## Secondary metabolites of Pseudomonas aeruginosa PAO1 grown in synthetic cystic fibrosis sputum medium

The laboratory strain PAO1 was grown statically for 48 hours in SCFM2, a defined artificial sputum medium that contains mucin and DNA to mimic the nutrients of the cystic fibrosis lung. Whole cultures were extracted with ethyl acetate and methanol. Compounds were named by matching their fragment spectra to reference libraries, so the list records which molecules were detected, not how much of each was present.

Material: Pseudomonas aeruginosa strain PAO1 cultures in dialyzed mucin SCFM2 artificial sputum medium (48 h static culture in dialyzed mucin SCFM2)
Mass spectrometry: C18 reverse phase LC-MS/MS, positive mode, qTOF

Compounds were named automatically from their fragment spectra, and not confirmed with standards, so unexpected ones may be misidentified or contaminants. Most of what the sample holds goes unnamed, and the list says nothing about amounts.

2-Heptyl-3-hydroxy-4(1H)-quinolone
HHQ
Phenazine-1-carboxamide
Pyocyanin

The identifications include the quorum-sensing quinolones HHQ and PQS (2-heptyl-3-hydroxy-4(1H)-quinolone) and the phenazines pyocyanin and phenazine-1-carboxamide. This matches the blue, pyocyanin-coloured cultures that PAO1 forms in this medium. Because compounds were named from spectral library matches, many metabolites present in the culture are not listed.